## Staphylococcus aureus Uncharacterized protein (SAOUHSC_00408) [Q2G0W6]

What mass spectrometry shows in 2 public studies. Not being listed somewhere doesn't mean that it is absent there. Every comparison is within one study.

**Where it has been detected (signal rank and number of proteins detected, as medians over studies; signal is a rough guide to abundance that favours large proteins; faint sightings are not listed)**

cultured cells | no. 1100 of 1600 (1 study)

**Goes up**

Staphylococcus aureus USA300 JE2 strains grown in Mueller-Hinton broth | monensin-resistant mutant 1 vs susceptible parent strain | 1.4-fold (n=2)

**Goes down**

Staphylococcus aureus USA300 JE2 strains grown in Mueller-Hinton broth | monensin-resistant mutant 2 vs susceptible parent strain | 1.4-fold (n=2)
Staphylococcus aureus USA300 JE2 strains grown in Mueller-Hinton broth | monensin-resistant mutant 3 vs susceptible parent strain | 1.5-fold (n=2)